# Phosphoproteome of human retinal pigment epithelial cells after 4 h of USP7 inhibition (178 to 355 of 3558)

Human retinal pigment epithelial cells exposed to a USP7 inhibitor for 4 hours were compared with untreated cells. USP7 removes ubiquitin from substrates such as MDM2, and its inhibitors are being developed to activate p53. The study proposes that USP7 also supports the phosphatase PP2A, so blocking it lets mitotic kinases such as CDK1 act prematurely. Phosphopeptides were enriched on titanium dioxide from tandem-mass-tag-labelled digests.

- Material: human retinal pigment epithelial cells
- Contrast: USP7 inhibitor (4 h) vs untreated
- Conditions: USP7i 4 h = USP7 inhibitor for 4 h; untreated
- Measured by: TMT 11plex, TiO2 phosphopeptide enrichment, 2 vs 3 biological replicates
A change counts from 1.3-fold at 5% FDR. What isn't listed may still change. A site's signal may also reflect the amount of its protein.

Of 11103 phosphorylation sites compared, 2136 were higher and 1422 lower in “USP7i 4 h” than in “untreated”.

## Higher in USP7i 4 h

| Gene | Site | Protein id | Protein | Factor | Consistent replicates | q |
| --- | --- | --- | --- | --- | --- | --- |
| RGPD5/RGPD8/RGPD1/… | T1177 | Q99666 | RANBP2-like and GRIP domain-containing protein 5/6 | 4.1x | 2/2 | 0.0006 |
| MAP4 | S5 | P27816 | Microtubule-associated protein 4 | 4.1x | 2/2 | 7e-05 |
| PHKA1 | S758 | P46020 | Phosphorylase b kinase regulatory subunit alpha, skeletal muscle isoform | 4.1x | 2/2 | 0.0004 |
| RTN4 | S111 | Q9NQC3 | Reticulon-4 | 4x | 2/2 | 7e-05 |
| NAV1 | S194 | Q8NEY1 | Neuron navigator 1 | 4x | 2/2 | 0.0002 |
| ARHGEF40 | T1517 | Q8TER5 | Rho guanine nucleotide exchange factor 40 | 4x | 2/2 | 7e-05 |
| IFI16 | S670 | Q16666 | Gamma-interferon-inducible protein 16 | 4x | 2/2 | 0.0003 |
| ERC1 | T1046 | Q8IUD2 | ELKS/Rab6-interacting/CAST family member 1 | 4x | 2/2 | 7e-05 |
| TNS3 | T632 | Q68CZ2 | Tensin-3 | 4x | 2/2 | 0.0002 |
| SLC13A5 | S424 | Q86YT5 | Na(+)/citrate cotransporter | 4x | 2/2 | 0.002 |
| TUBA1B/TUBA1A/TUBA3D/… | Y161 | P68363 | Tubulin alpha-1B chain | 4x | 2/2 | 0.0003 |
| TRIO | S2459 | O75962 | Triple functional domain protein | 4x | 2/2 | 0.0004 |
| ARFGAP2 | S211 | Q8N6H7 | ADP-ribosylation factor GTPase-activating protein 2 | 4x | 2/2 | 0.0007 |
| MAP7D1 | T813 | Q3KQU3 | MAP7 domain-containing protein 1 | 4x | 2/2 | 0.0001 |
| PTDSS1 | S11 | P48651 | Phosphatidylserine synthase 1 | 4x | 2/2 | 6e-05 |
| PLEKHA5 | S568 | Q9HAU0 | Pleckstrin homology domain-containing family A member 5 | 3.9x | 2/2 | 0.0001 |
| SSRP1 | S657 | Q08945 | FACT complex subunit SSRP1 | 3.9x | 2/2 | 5e-05 |
| PLEKHA5 | S55 | Q9HAU0 | Pleckstrin homology domain-containing family A member 5 | 3.9x | 2/2 | 0.0003 |
| H2AC14/H2AC12/H2AJ/… | S2 | Q99878 | Histone H2A type 1-J | 3.9x | 2/2 | 0.0007 |
| ZC3H3 | S810 | Q8IXZ2 | Zinc finger CCCH domain-containing protein 3 | 3.9x | 2/2 | 0.0004 |
| NOLC1 | S456 | Q14978 | Nucleolar and coiled-body phosphoprotein 1 | 3.9x | 2/2 | 0.006 |
| TUBA1B/TUBA1A/TUBA3D/… | S54 | P68363 | Tubulin alpha-1B chain | 3.9x | 2/2 | 0.0001 |
| PCBP2 | S189 | Q15366 | Poly(rC)-binding protein 2 | 3.9x | 2/2 | 0.0001 |
| PTK2 | S677 | Q05397 | Focal adhesion kinase 1 | 3.9x | 2/2 | 0.0005 |
| CKAP2L | S287 | Q8IYA6 | Cytoskeleton-associated protein 2-like | 3.8x | 2/2 | 0.0009 |
| NSUN2 | S642 | Q08J23 | RNA cytosine C(5)-methyltransferase NSUN2 | 3.8x | 2/2 | 0.0001 |
| AKAP12 | S514 | Q02952 | A-kinase anchor protein 12 | 3.8x | 2/2 | 7e-05 |
| CFL1 | S24 | P23528 | Cofilin-1 | 3.8x | 2/2 | 0.0002 |
| GAK | S73 | O14976 | Cyclin-G-associated kinase | 3.8x | 2/2 | 0.0001 |
| AHNAK2 | S1112 | Q8IVF2 | Protein AHNAK2 | 3.8x | 2/2 | 0.0003 |
| EIF2S2 | S105 | P20042 | Eukaryotic translation initiation factor 2 subunit 2 | 3.8x | 2/2 | 6e-05 |
| SLC16A1 | S220 | P53985 | Monocarboxylate transporter 1 | 3.7x | 2/2 | 0.0002 |
| SLC19A1 | S499 | P41440 | Reduced folate transporter | 3.7x | 2/2 | 7e-05 |
| TANC1 | S1503 | Q9C0D5 | Protein TANC1 | 3.6x | 2/2 | 7e-05 |
| AHNAK | S5790 | Q09666 | Neuroblast differentiation-associated protein AHNAK | 3.6x | 2/2 | 6e-05 |
| SHB | S286 and/or S289 | Q15464 | SH2 domain-containing adapter protein B | 3.6x | 2/2 | 0.0009 |
| PPP1R18 | S368 | Q6NYC8 | Phostensin | 3.6x | 2/2 | 5e-05 |
| TBC1D2B | T277 | Q9UPU7 | TBC1 domain family member 2B | 3.6x | 2/2 | 7e-05 |
| AHNAK | S212 | Q09666 | Neuroblast differentiation-associated protein AHNAK | 3.6x | 2/2 | 0.0005 |
| MAST4 | T1586 | O15021 | Microtubule-associated serine/threonine-protein kinase 4 | 3.6x | 2/2 | 0.0004 |
| TGS1 | S445 | Q96RS0 | Trimethylguanosine synthase | 3.6x | 2/2 | 0.0002 |
| LUZP1 | S745 | Q86V48 | Leucine zipper protein 1 | 3.5x | 2/2 | 0.0002 |
| SFPQ | S283 | P23246 | Splicing factor, proline- and glutamine-rich | 3.5x | 2/2 | 0.001 |
| PPP1R13L | S183 | Q8WUF5 | RelA-associated inhibitor | 3.5x | 2/2 | 7e-05 |
| HCFC1 | S1205 | P51610 | Host cell factor 1 | 3.5x | 2/2 | 0.0005 |
| MRPL52 | S118 | Q86TS9 | Large ribosomal subunit protein mL52 | 3.5x | 2/2 | 0.001 |
| AHNAK2 | S589 | Q8IVF2 | Protein AHNAK2 | 3.5x | 2/2 | 0.0006 |
| IFIT5 | S195 | Q13325 | Interferon-induced protein with tetratricopeptide repeats 5 | 3.5x | 2/2 | 0.0003 |
| HSPB1 | S15 | P04792 | Heat shock protein beta-1 | 3.5x | 2/2 | 0.0002 |
| VIPAS39 | T21 | Q9H9C1 | Spermatogenesis-defective protein 39 homolog | 3.5x | 2/2 | 0.0008 |
| SERBP1 | S74 | Q8NC51 | SERPINE1 mRNA-binding protein 1 | 3.5x | 2/2 | 0.0003 |
| MARCKSL1 | T148 | P49006 | MARCKS-related protein | 3.5x | 2/2 | 5e-05 |
| IRF2BPL | S540 | Q9H1B7 | Probable E3 ubiquitin-protein ligase IRF2BPL | 3.4x | 2/2 | 0.001 |
| PRRC2C | S30 | Q9Y520 | Protein PRRC2C | 3.4x | 2/2 | 0.0005 |
| U2SURP | S9 | O15042 | U2 snRNP-associated SURP motif-containing protein | 3.4x | 2/2 | 0.0004 |
| ILF3 | T592 | Q12906 | Interleukin enhancer-binding factor 3 | 3.4x | 2/2 | 7e-05 |
| AHNAK | S4995 | Q09666 | Neuroblast differentiation-associated protein AHNAK | 3.4x | 2/2 | 0.0001 |
| CDKN2AIP | S201 | Q9NXV6 | CDKN2A-interacting protein | 3.4x | 2/2 | 0.03 |
| HNRNPL | T487 | P14866 | Heterogeneous nuclear ribonucleoprotein L | 3.4x | 2/2 | 0.0004 |
| PHB1 | S151 | P35232 | Prohibitin 1 | 3.4x | 2/2 | 7e-05 |
| UBE2L6 | S26 | O14933 | Ubiquitin/ISG15-conjugating enzyme E2 L6 | 3.4x | 2/2 | 0.0002 |
| LRCH3 | S419 | Q96II8 | DISP complex protein LRCH3 | 3.4x | 2/2 | 0.0001 |
| STUB1 | S149 | Q9UNE7 | E3 ubiquitin-protein ligase CHIP | 3.3x | 2/2 | 0.0003 |
| ANLN | S792 | Q9NQW6 | Anillin | 3.3x | 2/2 | 0.0003 |
| MADD | S1241 | Q8WXG6 | MAP kinase-activating death domain protein | 3.3x | 2/2 | 0.0005 |
| ARHGEF2 | S142 | Q92974 | Rho guanine nucleotide exchange factor 2 | 3.3x | 2/2 | 0.0004 |
| EIF4B | S283 | P23588 | Eukaryotic translation initiation factor 4B | 3.3x | 2/2 | 0.0003 |
| INPP5F | S668 | Q9Y2H2 | Phosphatidylinositide phosphatase SAC2 | 3.3x | 2/2 | 0.0004 |
| GTF2I | S784 | P78347 | General transcription factor II-I | 3.3x | 2/2 | 0.005 |
| RPL26/RPL26L1 | S31 | P61254 | Large ribosomal subunit protein uL24 | 3.3x | 2/2 | 0.0003 |
| PKM | S249 | P14618 | Pyruvate kinase PKM | 3.3x | 2/2 | 0.0005 |
| KIF2A | S100 | O00139 | Kinesin-like protein KIF2A | 3.3x | 2/2 | 0.004 |
| TRIO | S2455 | O75962 | Triple functional domain protein | 3.3x | 2/2 | 0.0004 |
| UHRF1 | S657 and/or S661 | Q96T88 | E3 ubiquitin-protein ligase UHRF1 | 3.3x | 2/2 | 0.003 |
| LMO7 | S1491 | Q8WWI1 | LIM domain only protein 7 | 3.3x | 2/2 | 0.004 |
| BNC2 | S515 | Q6ZN30 | Zinc finger protein basonuclin-2 | 3.2x | 2/2 | 0.002 |
| RABEPK | T132 | Q7Z6M1 | Rab9 effector protein with kelch motifs | 3.2x | 2/2 | 0.02 |
| NEDD1 | S411 | Q8NHV4 | Protein NEDD1 | 3.2x | 2/2 | 0.0002 |
| SMTN | S301 | P53814 | Smoothelin | 3.2x | 2/2 | 0.005 |
| MDH2 | S310 | P40926 | Malate dehydrogenase, mitochondrial | 3.2x | 2/2 | 0.0003 |
| RPS20 | S93 | P60866 | Small ribosomal subunit protein uS10 | 3.2x | 2/2 | 0.0006 |
| COBLL1 | S911 and/or S917 | Q53SF7 | Cordon-bleu protein-like 1 | 3.2x | 2/2 | 0.0006 |
| MAP1B | T1932 | P46821 | Microtubule-associated protein 1B | 3.2x | 2/2 | 0.0001 |
| RSBN1L | T342 | Q6PCB5 | Lysine-specific demethylase RSBN1L | 3.2x | 2/2 | 0.002 |
| BCLAF1 | S268 | Q9NYF8 | Bcl-2-associated transcription factor 1 | 3.2x | 2/2 | 0.005 |
| DPYSL2 | S518 | Q16555 | Dihydropyrimidinase-related protein 2 | 3.2x | 2/2 | 0.0004 |
| AHNAK | S5552 | Q09666 | Neuroblast differentiation-associated protein AHNAK | 3.2x | 2/2 | 0.0001 |
| AARS1 | S249 | P49588 | Alanine--tRNA ligase, cytoplasmic | 3.2x | 2/2 | 0.0007 |
| SARM1 | S572 | Q6SZW1 | NAD(+) hydrolase SARM1 | 3.2x | 2/2 | 0.003 |

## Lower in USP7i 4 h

| Symbol | Site | Accession | Protein | Factor | Consistent replicates | q |
| --- | --- | --- | --- | --- | --- | --- |
| ZNF800 | S336 | Q2TB10 | Zinc finger protein 800 | 2.6x | 2/2 | 0.001 |
| NOP58 | S514 | Q9Y2X3 | Nucleolar protein 58 | 2.6x | 2/2 | 0.0006 |
| SRSF9 | S216 | Q13242 | Serine/arginine-rich splicing factor 9 | 2.5x | 2/2 | 0.0008 |
| NPM1 | S4 | P06748 | Nucleophosmin | 2.5x | 2/2 | 0.0004 |
| CLINT1 | S232 | Q14677 | Clathrin interactor 1 | 2.5x | 2/2 | 0.001 |
| HDAC1 | S421 and/or S423 | Q13547 | Histone deacetylase 1 | 2.5x | 2/2 | 0.001 |
| SCAF11 | S902 | Q99590 | Protein SCAF11 | 2.5x | 2/2 | 0.0001 |
| TRIP10 | S304 | Q15642 | Cdc42-interacting protein 4 | 2.5x | 2/2 | 0.01 |
| CCNL1 | T325 | Q9UK58 | Cyclin-L1 | 2.5x | 2/2 | 0.0007 |
| SNX17 | S437 | Q15036 | Sorting nexin-17 | 2.5x | 2/2 | 0.004 |
| AHNAK | S508 | Q09666 | Neuroblast differentiation-associated protein AHNAK | 2.5x | 2/2 | 0.0002 |
| MKI67 | S827 | P46013 | Proliferation marker protein Ki-67 | 2.5x | 2/2 | 0.002 |
| SRSF9 | S189 | Q13242 | Serine/arginine-rich splicing factor 9 | 2.5x | 2/2 | 0.0002 |
| RIN1 | T336 | Q13671 | Ras and Rab interactor 1 | 2.5x | 2/2 | 0.0001 |
| U2SURP | T919 | O15042 | U2 snRNP-associated SURP motif-containing protein | 2.5x | 2/2 | 0.0004 |
| BAZ1B | S345 | Q9UIG0 | Tyrosine-protein kinase BAZ1B | 2.5x | 2/2 | 0.001 |
| LRRFIP1 | S16 | Q32MZ4 | Leucine-rich repeat flightless-interacting protein 1 | 2.5x | 2/2 | 0.0003 |
| CARHSP1 | S52 | Q9Y2V2 | Calcium-regulated heat-stable protein 1 | 2.5x | 2/2 | 0.003 |
| RSF1 | S622 | Q96T23 | Remodeling and spacing factor 1 | 2.5x | 2/2 | 0.002 |
| CAST | S243 | P20810 | Calpastatin | 2.4x | 2/2 | 0.0002 |
| SRRM2 | S1424 | Q9UQ35 | Serine/arginine repetitive matrix protein 2 | 2.4x | 2/2 | 0.0006 |
| GPATCH8 | S1081 | Q9UKJ3 | G patch domain-containing protein 8 | 2.4x | 2/2 | 0.0003 |
| SF3B1 | S129 | O75533 | Splicing factor 3B subunit 1 | 2.4x | 2/2 | 0.001 |
| HDAC2 | S422 | Q92769 | Histone deacetylase 2 | 2.4x | 2/2 | 0.02 |
| RRBP1 | T1046 | Q9P2E9 | Ribosome-binding protein 1 | 2.4x | 2/2 | 0.003 |
| PTDSS1 | S454 | P48651 | Phosphatidylserine synthase 1 | 2.4x | 2/2 | 0.007 |
| RBM25 | S677 | P49756 | RNA-binding protein 25 | 2.4x | 2/2 | 0.0005 |
| ZC3H13 | S1230 and/or S1232 | Q5T200 | Zinc finger CCCH domain-containing protein 13 | 2.4x | 2/2 | 0.005 |
| LUZP1 | S57 | Q86V48 | Leucine zipper protein 1 | 2.4x | 2/2 | 0.01 |
| RPLP1 | S104 | P05386 | Large ribosomal subunit protein P1 | 2.4x | 2/2 | 0.01 |
| RPLP2 | S105 | P05387 | Large ribosomal subunit protein P2 | 2.4x | 2/2 | 0.01 |
| AGFG1 | S181 | P52594 | Arf-GAP domain and FG repeat-containing protein 1 | 2.4x | 2/2 | 0.007 |
| TMEM11 | S17 | P17152 | Transmembrane protein 11, mitochondrial | 2.4x | 2/2 | 0.01 |
| MIA3 | S1906 | Q5JRA6 | Transport and Golgi organization protein 1 homolog | 2.4x | 2/2 | 0.0009 |
| GAS2L1 | T220 | Q99501 | GAS2-like protein 1 | 2.4x | 2/2 | 0.0005 |
| ATF7IP | S113 | Q6VMQ6 | Activating transcription factor 7-interacting protein 1 | 2.4x | 2/2 | 0.0003 |
| ASPH | S29 | Q12797 | Aspartyl/asparaginyl beta-hydroxylase | 2.4x | 2/2 | 0.002 |
| ZBTB38 | S130 | Q8NAP3 | Zinc finger and BTB domain-containing protein 38 | 2.4x | 2/2 | 0.007 |
| NCOR1 | S172 | O75376 | Nuclear receptor corepressor 1 | 2.4x | 2/2 | 0.004 |
| FUS | S221 | P35637 | RNA-binding protein FUS | 2.4x | 2/2 | 0.0004 |
| MAP1A | S986 | P78559 | Microtubule-associated protein 1A | 2.4x | 2/2 | 0.001 |
| AKAP12 | S645 | Q02952 | A-kinase anchor protein 12 | 2.4x | 2/2 | 0.001 |
| CAVIN1 | T376 | Q6NZI2 | Caveolae-associated protein 1 | 2.4x | 2/2 | 0.0003 |
| SRSF9 | S193 | Q13242 | Serine/arginine-rich splicing factor 9 | 2.4x | 2/2 | 0.0004 |
| RSL1D1 | S427 | O76021 | Ribosomal L1 domain-containing protein 1 | 2.3x | 2/2 | 0.0005 |
| NOP58 | S502 | Q9Y2X3 | Nucleolar protein 58 | 2.3x | 2/2 | 0.0008 |
| CARHSP1 | T54 | Q9Y2V2 | Calcium-regulated heat-stable protein 1 | 2.3x | 2/2 | 0.001 |
| HUWE1 | S2593 | Q7Z6Z7 | E3 ubiquitin-protein ligase HUWE1 | 2.3x | 2/2 | 0.02 |
| HNRNPA2B1 | S212 | P22626 | Heterogeneous nuclear ribonucleoproteins A2/B1 | 2.3x | 2/2 | 0.001 |
| RANBP3 | S108 | Q9H6Z4 | Ran-binding protein 3 | 2.3x | 2/2 | 0.0004 |
| PTDSS2 | S16 | Q9BVG9 | Phosphatidylserine synthase 2 | 2.3x | 2/2 | 0.0001 |
| STX12 | S139 | Q86Y82 | Syntaxin-12 | 2.3x | 2/2 | 0.002 |
| YJU2B | S362 | P13994 | Probable splicing factor YJU2B | 2.3x | 2/2 | 0.003 |
| R3HDM2 | S315 | Q9Y2K5 | R3H domain-containing protein 2 | 2.3x | 2/2 | 0.0004 |
| GPAT3 | S68 | Q53EU6 | Glycerol-3-phosphate acyltransferase 3 | 2.3x | 2/2 | 0.01 |
| MXRA8 | S377 | Q9BRK3 | Matrix remodeling-associated protein 8 | 2.3x | 2/2 | 0.001 |
| RBL1 | S650 | P28749 | Retinoblastoma-like protein 1 | 2.3x | 2/2 | 0.005 |
| SAFB | S582 | Q15424 | Scaffold attachment factor B1 | 2.3x | 2/2 | 0.0008 |
| KAT7 | S57 | O95251 | Histone acetyltransferase KAT7 | 2.3x | 2/2 | 0.0002 |
| SP100 | S171 | P23497 | Nuclear autoantigen Sp-100 | 2.3x | 2/2 | 0.006 |
| CAMSAP1 | S827 | Q5T5Y3 | Calmodulin-regulated spectrin-associated protein 1 | 2.3x | 2/2 | 0.0009 |
| USP8 | T577 | P40818 | Ubiquitin carboxyl-terminal hydrolase 8 | 2.3x | 2/2 | 0.0004 |
| SOWAHC | S226 | Q53LP3 | Ankyrin repeat domain-containing protein SOWAHC | 2.3x | 2/2 | 0.009 |
| MTSS2 | S612 | Q765P7 | Protein MTSS 2 | 2.3x | 2/2 | 0.0005 |
| MKI67 | S2828 | P46013 | Proliferation marker protein Ki-67 | 2.3x | 2/2 | 0.002 |
| CARMIL1 | S1150 | Q5VZK9 | F-actin-uncapping protein LRRC16A | 2.3x | 2/2 | 0.0006 |
| ATN1 | S101 | P54259 | Atrophin-1 | 2.3x | 2/2 | 0.002 |
| PPP1R12A | T443 | O14974 | Protein phosphatase 1 regulatory subunit 12A | 2.2x | 2/2 | 0.008 |
| SBNO1 | S815 | A3KN83 | Protein strawberry notch homolog 1 | 2.2x | 2/2 | 0.003 |
| BCLAF1 | S757 | Q9NYF8 | Bcl-2-associated transcription factor 1 | 2.2x | 2/2 | 0.003 |
| CLASRP | S547 | Q8N2M8 | CLK4-associating serine/arginine rich protein | 2.2x | 2/2 | 0.001 |
| SLC35C2 | S335 | Q9NQQ7 | Solute carrier family 35 member C2 | 2.2x | 2/2 | 0.0006 |
| TRIP10 | S296 | Q15642 | Cdc42-interacting protein 4 | 2.2x | 2/2 | 0.0004 |
| TK1 | S13 | P04183 | Thymidine kinase, cytosolic | 2.2x | 2/2 | 0.0002 |
| ZC3H18 | S532 | Q86VM9 | Zinc finger CCCH domain-containing protein 18 | 2.2x | 2/2 | 0.009 |
| FNBP4 | S116 | Q8N3X1 | Formin-binding protein 4 | 2.2x | 2/2 | 0.001 |
| MED1 | S1481 and/or S1482 | Q15648 | Mediator of RNA polymerase II transcription subunit 1 | 2.2x | 2/2 | 0.006 |
| MAP4 | S636 | P27816 | Microtubule-associated protein 4 | 2.2x | 2/2 | 0.04 |
| MAST2 | S92 | Q6P0Q8 | Microtubule-associated serine/threonine-protein kinase 2 | 2.2x | 2/2 | 0.0004 |
| SCAF11 | S338 | Q99590 | Protein SCAF11 | 2.2x | 2/2 | 0.003 |
| TCOF1 | S906 | Q13428 | Treacle protein | 2.2x | 2/2 | 0.0008 |
| KIAA1191 | S183 | Q96A73 | Putative monooxygenase p33MONOX | 2.2x | 2/2 | 0.002 |
| IWS1 | S415 and/or S420 | Q96ST2 | Protein IWS1 homolog | 2.2x | 2/2 | 0.006 |
| TMEM201 | S441 | Q5SNT2 | Transmembrane protein 201 | 2.2x | 2/2 | 0.002 |
| CTR9 | S1087 | Q6PD62 | RNA polymerase-associated protein CTR9 homolog | 2.2x | 2/2 | 0.007 |
| PLEC | S4386 | Q15149 | Plectin | 2.2x | 2/2 | 0.0004 |
| MTMR4 | S629 | Q9NYA4 | Phosphatidylinositol-3,5-bisphosphate 3-phosphatase MTMR4 | 2.2x | 2/2 | 0.005 |
| MACF1 | S7333 | Q9UPN3 | Microtubule-actin cross-linking factor 1, isoforms 1/2/3/4/5 | 2.2x | 2/2 | 0.001 |
| RPLP1 | S101 | P05386 | Large ribosomal subunit protein P1 | 2.2x | 2/2 | 0.004 |